== Pih1d1, PIH1 domain-containing protein 1 in Mus musculus ==

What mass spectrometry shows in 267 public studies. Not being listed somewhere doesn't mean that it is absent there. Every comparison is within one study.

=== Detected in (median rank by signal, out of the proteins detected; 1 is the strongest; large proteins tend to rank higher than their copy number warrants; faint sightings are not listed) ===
- subcutaneous adipose tissue: no. 1300 of 8700 (1 study)
- visceral adipose tissue: no. 1400 of 8700 (1 study)
- renal proximal tubule cells: no. 670 of 2000 (1 study)
- lung adenocarcinoma cells: no. 1200 of 5500 (1 study)
- neocortex: no. 1400 of 5100 (1 study)
- small intestine: no. 1400 of 5200 (1 study)
- intestinal organoids: no. 1600 of 5300 (2 studies, 620 to 2600)
- Pfa1 cells: no. 1400 of 4100 (1 study)
- pancreatic cancer organoids: no. 1700 of 5100 (1 study)
- round spermatids: no. 1900 of 6100 (2 studies, 1700 to 2100)
- leukemia stem cells: no. 1900 of 6100 (2 studies, 140 to 3600)
- Hepa 1-6 cells: no. 2000 of 6100 (2 studies, 1400 to 2500)
- head: no. 2000 of 5800 (1 study)
- mammary tumor cells: no. 1400 of 2700 (1 study)
- gonadal adipose tissue: no. 2100 of 6400 (1 study)
- blastocyst: no. 1900 of 5200 (2 studies, 320 to 3500)
- spinal cord stem cell cultures: no. 2400 of 7700 (1 study)
- Ba/F3 cells: no. 2000 of 5300 (2 studies, 1700 to 2300)
- Neuro-2a cells: no. 2300 of 6900 (3 studies, 1800 to 2800)
- LM3 cells: no. 2100 of 5800 (1 study)
- pluripotent stem cells: no. 2400 of 7000 (1 study)
- spermatogonia: no. 2200 of 5900 (2 studies, 1800 to 2600)
- bone marrow: no. 2600 of 7600 (2 studies, 1700 to 3400)
- cancer-associated fibroblasts: no. 2200 of 5500 (1 study)
- embryonic fibroblasts: no. 2500 of 6400 (18 studies, middle half 2000 to 3500)
- pancreas: no. 2800 of 7900 (1 study)
- spermatocytes: no. 2600 of 7000 (1 study)
- CD8+ T cells: no. 2600 of 6800 (10 studies, middle half 2400 to 4200)
- large intestine: no. 2700 of 7300 (1 study)
- T cells: no. 2600 of 6800 (2 studies, 2400 to 2800)
- activated T cells: no. 1600 of 2300 (1 study)
- ovary: no. 2700 of 6900 (2 studies, 2200 to 3300)
- lung fibroblasts: no. 2800 of 7100 (1 study)
- BV-2 cells: no. 2600 of 6200 (3 studies, 2600 to 2900)
- hematopoietic progenitor cells: no. 2700 of 6600 (1 study)
- embryonic cerebral cortex: no. 2600 of 6200 (2 studies, 2200 to 3100)
- NSC-34 cells: no. 2700 of 6300 (1 study)
- LLC cells: no. 2500 of 5500 (1 study)
- somites: no. 3000 of 7500 (1 study)
- blood progenitor cells: no. 3100 of 8300 (1 study)
- NIH-3T3 cells: no. 2900 of 6800 (3 studies, 2300 to 3000)
- cerebral cortex: no. 2900 of 6800 (7 studies, 2000 to 5800)
- immortalized bone marrow-derived macrophages: no. 2600 of 5400 (2 studies, 2100 to 3000)
- B16 cells: no. 2600 of 5600 (1 study)
- hepatoma cells: no. 3300 of 8600 (1 study)
- activated B cells: no. 3100 of 7800 (2 studies, 2900 to 3300)
- primary myoblasts: no. 2700 of 6000 (1 study)
- retinal progenitor cells: no. 2400 of 4700 (1 study)
- CGR8 cells: no. 2800 of 6000 (1 study)
- NCU10K cells: no. 2200 of 3600 (1 study)
- gastruloids: no. 2600 of 5000 (1 study)
- C2C12 cells: no. 2800 of 6100 (2 studies, 2700 to 3000)
- Th2 cells: no. 3100 of 7200 (2 studies, 2100 to 4100)
- anterior presomitic mesoderm: no. 3200 of 7500 (1 study)
- CD4+ T cells: no. 3100 of 7100 (7 studies, 1500 to 4800)
- fibroblasts: no. 3000 of 6400 (2 studies, 1900 to 4100)
- immortalized macrophages: no. 2600 of 4900 (1 study)
- cytotoxic T cells: no. 3000 of 6600 (5 studies, 2600 to 3600)
- oocytes: no. 2300 of 3700 (3 studies, 1800 to 2700)
- bone marrow pro/pre-B cells: no. 2400 of 4200 (1 study)
- pancreatic cancer cells: no. 3200 of 7100 (1 study)
- spleen T cells: no. 2200 of 3300 (1 study)
- posterior presomitic mesoderm: no. 3300 of 7400 (1 study)
- embryonic stem cells: no. 2800 of 5200 (21 studies, middle half 2200 to 3000)
- AML12 cells: no. 2500 of 4100 (3 studies, 1300 to 2500)
- thymus: no. 3400 of 7800 (3 studies, 2300 to 3800)
- Hoxb8 progenitor cells: no. 2700 of 4800 (1 study)
- testis: no. 3000 of 5900 (7 studies, 2300 to 4000)
- MIN6 cells: no. 3600 of 8300 (1 study)
- retina: no. 3100 of 6100 (2 studies, 2300 to 3800)
- primary neurons: no. 3800 of 9200 (1 study)
- neuroblastoma tumor: no. 3600 of 8200 (2 studies, 3300 to 3900)
- activated splenocytes: no. 2800 of 5000 (1 study)
- B16-F10 cells: no. 3400 of 7400 (1 study)
- colon: no. 3700 of 8800 (3 studies, 3400 to 5600)
- pancreatic epithelial cells: no. 2900 of 5400 (1 study)
- kidney medullary cells: no. 2600 of 4200 (1 study)
- Th17 cells: no. 2700 of 4600 (2 studies, 1900 to 3500)
- small cell lung cancer cells: no. 3100 of 5700 (1 study)
- mIMCD-3 cells: no. 3000 of 5100 (2 studies, 2700 to 3200)
- heart: no. 2900 of 4900 (3 studies, 2600 to 4700)
- GT1-7 cells: no. 2500 of 3700 (1 study)
- embryo: no. 3100 of 5400 (2 studies, 2800 to 3400)
- activated CD4+ T cells: no. 2900 of 4800 (1 study)
- glomerulus: no. 3600 of 7400 (2 studies, 2200 to 5100)
- BMA3.1A7 cells: no. 3200 of 5500 (1 study)
- MutuDC cells: no. 3500 of 6400 (1 study)
- cardiac outflow tract: no. 3400 of 6200 (1 study)
- cortical neurons (Mus musculus with West Nile virus): no. 3000 of 4800 (1 study)
- morula: no. 2900 of 4300 (2 studies, 2200 to 3500)
- iKras PDAC cells: no. 3100 of 5100 (1 study)
- astrocytes: no. 3600 of 6800 (2 studies, 3100 to 4100)
- marginal zone B cells: no. 3100 of 4900 (1 study)
- CLU177 cells: no. 2800 of 4100 (1 study)
- splenic marginal zone B cells: no. 3100 of 4900 (1 study)
- late 1-cell embryo: no. 3200 of 5200 (2 studies, 3000 to 3400)
- brown adipose tissue: no. 3500 of 6100 (3 studies, 1600 to 3700)
- N9 microglia: no. 3600 of 6300 (1 study)
- AML cells: no. 3400 of 5600 (1 study)
- lymph node T cells: no. 3800 of 7000 (1 study)
- J774A.1 cells: no. 3500 of 5900 (1 study)
- RAW264.7 cells: no. 3300 of 5300 (3 studies, 2000 to 3400)
- muscle stem cells: no. 3800 of 6900 (1 study)
- γδT17 cells: no. 3600 of 6100 (1 study)
- kidney glomerulus: no. 4300 of 8800 (1 study)
- lung tumor: no. 3400 of 5500 (1 study)
- cortical neurons: no. 3700 of 6500 (4 studies, 3300 to 4000)
- spinal cord macrophages: no. 4200 of 8400 (1 study)
- liver: no. 3800 of 6800 (10 studies, middle half 2400 to 4500)
- spleen: no. 4200 of 8100 (7 studies, 2000 to 5500)
- IMG microglial cells: no. 4200 of 7700 (2 studies, 4100 to 4200)
- ML-1 cells: no. 4000 of 7000 (1 study)
- MH22a cells: no. 3800 of 6300 (1 study)
- stomach: no. 4200 of 7700 (2 studies, 3300 to 5000)
- pancreatic islets: no. 4000 of 7000 (4 studies, 1800 to 5200)
- E0771 cells: no. 3700 of 6000 (1 study)
- pericytes: no. 3400 of 5000 (1 study)
- mast cells: no. 3900 of 6600 (1 study)
- spleen B cells: no. 3800 of 5900 (2 studies, 3500 to 4000)
- skeletal muscle: no. 4200 of 7500 (2 studies, 4200 to 4300)
- heart left ventricle: no. 3500 of 5000 (1 study)
- MEF cells: no. 3600 of 5100 (1 study)
- subcutaneous white adipose tissue: no. 3900 of 6100 (3 studies, 2500 to 4800)
- hypothalamus: no. 4200 of 7100 (2 studies, 3700 to 4800)
- hippocampus: no. 4300 of 7300 (5 studies, 3800 to 5000)
- bone marrow-derived macrophages: no. 4500 of 7800 (3 studies, 3600 to 4700)
- kidney: no. 4400 of 7400 (6 studies, 1500 to 5100)
- intestine: no. 4500 of 7800 (2 studies, 3600 to 5500)
- hippocampal neurons: no. 4400 of 7300 (2 studies, 4100 to 4800)
- peritoneal macrophages: no. 4300 of 6800 (1 study)
- kidney tubules: no. 4300 of 6600 (1 study)
- forearm bone: no. 4200 of 6400 (1 study)
- femur: no. 4200 of 6200 (1 study)
- podocytes: no. 4600 of 7400 (1 study)
- striatum: no. 5000 of 8800 (1 study)
- brain: no. 4800 of 8100 (6 studies, 2700 to 6000)
- cortical astrocytes: no. 4300 of 6500 (1 study)
- cultured microglia: no. 4500 of 7000 (1 study)
- adipose tissue: no. 4400 of 6500 (1 study)
- lung: no. 4800 of 7900 (7 studies, 3300 to 5900)
- B cells: no. 4500 of 6800 (2 studies, 4200 to 4800)
- glomeruli: no. 5400 of 9700 (1 study)
- paw skin: no. 4600 of 6900 (2 studies, 4300 to 4800)
- liver sinusoidal endothelial cells: no. 4500 of 6500 (1 study)
- brain endothelial cells: no. 4900 of 7200 (1 study)
- gonadal white adipocytes: no. 5300 of 7600 (1 study)
- thalamus: no. 5800 of 8800 (1 study)

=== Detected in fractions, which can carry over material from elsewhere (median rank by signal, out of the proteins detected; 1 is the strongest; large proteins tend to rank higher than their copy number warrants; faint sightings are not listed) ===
- cerebral cortex, cytosol: no. 960 of 8200 (1 study)
- hippocampus, cytosol: no. 950 of 7800 (1 study)
- cerebral cortex, synaptosomes: no. 1500 of 8100 (1 study)
- hippocampus, synaptosomes: no. 1800 of 8100 (1 study)
- bone marrow, cytoplasm: no. 1800 of 8000 (1 study)

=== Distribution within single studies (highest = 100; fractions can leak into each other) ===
- BV-2 cells 100, cultured microglia 23, microglia 16
- liver 100, small intestine 92, bone marrow 78, gonadal adipose tissue 64, down to lung 35

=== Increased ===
- primary B cells from mouse lymph nodes, activated in culture; LPS + IL-4 stimulation vs naive: 2.3× (n=3)
- primary B cells from mouse lymph nodes; activated vs naive: 1.6× (n=3)
- CD19+ B cells sorted from lymph nodes of adult C57BL/6 mice; LPS and IL-4 (24 h) vs naive: 1.7× (n=3)
- B cells purified from lymph nodes of adult C57BL/6 mice; anti-CD40 (40 h) vs naive: 1.6× (n=3)
- B cells purified from lymph nodes of adult C57BL/6 mice; anti-CD40 + IL-4 (40 h) vs naive: 2.2× (n=3)
- B cells purified from lymph nodes of adult C57BL/6 mice; anti-IgM (40 h) vs naive: 2.7× (n=3)
- B cells purified from lymph nodes of adult C57BL/6 mice; anti-IgM + anti-CD40 (40 h) vs naive: 2.7× (n=3); this study has 2 more such comparisons
- CD8+ T cells from wild-type mice; CD3/CD28 stimulation for 48 h vs not stimulated, Foxk1 knockout: 1.9× (n=4)
- gastrocnemius muscle of adult male mice; muscle-specific Taz knockout vs wild type, both on high-fat diet with fish oil: 1.9× (n=4)
- immortalized mouse macrophages (wild type); LPS (6 h) vs untreated: 1.7× (n=3)
- immortalized mouse macrophages (wild type); LPS (24 h) vs untreated: 1.6× (n=3)
- livers of adult female mice after 24 h fasting; hepatocyte Tsc1 knockout with RagA GTP vs wild type: 1.3× (n=4)
- cytoplasmic fraction of livers from 3-month-old C57BL/6 mice; hepatocyte-specific Atg7 knockout vs control: 2.1×
- naive CD4+ T cells purified from spleens of mice; 24 h activation with anti-CD3/CD28 vs resting, young mice: 1.6× (n=3)
- oocytes isolated from mouse ovaries; postnatal day 5 vs day 2: 1.5× (n=6)
- sorted blood reticulocytes of mice; Ube2h conditional knockout (Vav1-Cre) vs wild type: 2.4× (n=3)
- sorted blood reticulocytes of mice; Maea conditional knockout (Vav1-Cre) vs wild type: 2.5× (n=2)

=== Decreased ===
- brain of C57BL/6J mice; 4 weeks vs 1 week of age: 1.8× (n=9)
- mouse EPP2 pancreatic cancer cells with doxycycline-induced Cas9; Elp3 knockout vs control, both with 50 nM rapamycin: 1.6× (n=5)
- neutrophils differentiated from mouse Hoxb8 cells for 4 days vs mouse Hoxb8 cell-derived progenitors, before differentiation; day 4 neutrophils vs day 0 progenitors, control cells: 2.2× (n=3)
- mouse oocytes and preimplantation embryos; late 2-cell embryo vs late 1-cell embryo: 1.6× (n=3)
- mouse embryonic fibroblast (MEF) cells; osmotic stress (sucrose 450 mosm/L, 24 h) vs control medium, both mock transfected: 1.9× (n=5)
- mouse embryonic fibroblast (MEF) cells; osmotic stress (sucrose 450 mosm/L, 24 h) vs control medium, both Bpgm knockdown: 1.7× (n=5)
- oocytes isolated from mouse ovaries; postnatal day 15 vs day 10: 2.1× (n=6)
- primary hepatocytes isolated from liver of adult male C57BL/6NTac mice and 2D-cultured vs liver of adult male C57BL/6NTac mice; 24 h 2D culture of primary hepatocytes vs whole liver: 6.4× (n=8)

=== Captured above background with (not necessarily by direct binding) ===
- streptavidin pull-downs of biotinylated proteins from cultured mouse embryonic cortical neurons; Myc-BirA*-TRIM67 deltaRING pull-down vs Myc-BirA* alone: 2.3× (n=2)
- affinity pull-downs from cultured mouse cells; wild-type bait pull-down vs control pull-down: quantified only in wild-type bait (n=3)
- immunoprecipitates from mouse DPY30-mAID embryonic stem cells; anti-RNAPII pull-down vs IgG control, DMSO-treated cells: 44× (n=3)
- Cplx4 peptide affinity purifications from detergent extracts of adult mouse retina; wild-type Cplx4 peptide pull-down vs SNARE-binding-deficient mutant Cplx4 peptide pull-down: quantified only in Cplx4 wild type (n=6, technical repeats)
- anti-PP1γ immunoprecipitation from testis of adult C57BL/6 mice; PP1γ antibody pull-down vs IgG control: quantified only in PP1γ IP (n=3)

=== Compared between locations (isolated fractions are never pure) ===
- mouse neural stem cells; nucleus vs cytosol: 1.9× lower (n=4)

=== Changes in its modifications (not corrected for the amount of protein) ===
- S12 phosphorylation (Q9CQJ2): mouse Ba/F3 pro-B cells expressing JAK2; JAK2 V617F vs wild-type JAK2, both untreated: quantified only in V617F untreated (n=4)
- S12 phosphorylation (Q9CQJ2): mouse Ba/F3 pro-B cells expressing JAK2; ruxolitinib and EPO vs EPO alone, wild-type JAK2: 2.1× higher (n=4)
- S12 phosphorylation (Q9CQJ2): ULK1/ULK2 double knockout mouse embryonic fibroblasts; HBSS starvation (1 h) vs fed DMEM, in ULK1-re-expressing cells: 1.5× higher (n=5)
- S12 phosphorylation (UID115825): mouse IB10 embryonic stem cells; 1 Gy X-rays vs unirradiated, 5 min after irradiation: 1.6× higher (n=6)
- S16 phosphorylation (Q9CQJ2): mouse Ba/F3 pro-B cells expressing JAK2; JAK2 V617F vs wild-type JAK2, both untreated: 2× higher (n=4)
- S16 phosphorylation (Q9CQJ2): mouse Ba/F3 pro-B cells expressing JAK2; ruxolitinib and EPO vs EPO alone, wild-type JAK2: 1.9× higher (n=4)
- S16 phosphorylation (UID115826): mouse IB10 embryonic stem cells; 1 Gy X-rays vs unirradiated, 5 min after irradiation: 1.6× higher (n=6)